# MAPK3, Mitogen-activated protein kinase in Chlorocebus sabaeus

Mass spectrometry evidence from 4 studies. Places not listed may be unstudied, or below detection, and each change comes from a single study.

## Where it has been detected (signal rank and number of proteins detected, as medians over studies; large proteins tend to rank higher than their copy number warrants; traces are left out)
  Vero E6 cells — no. 860 of 5100 (2 studies, 490 to 1200)
  Vero E6 cells (Chlorocebus sabaeus with Severe acute respiratory syndrome coronavirus 2) — no. 1300 of 4400 (3 studies, 970 to 1600)
  COS-7 cells — no. 3400 of 7900 (1 study)